## Gossypium hirsutum LOC107911294, Polygalacturonase

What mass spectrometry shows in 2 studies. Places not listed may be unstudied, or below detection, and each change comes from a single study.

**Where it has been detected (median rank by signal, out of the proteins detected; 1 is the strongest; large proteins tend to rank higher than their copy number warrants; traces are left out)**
* mature pollen — no. 45 of 4400 (1 study)
* pollen — no. 71 of 810 (1 study)
* pollen, binucleate microspore stage — no. 510 of 4500 (1 study)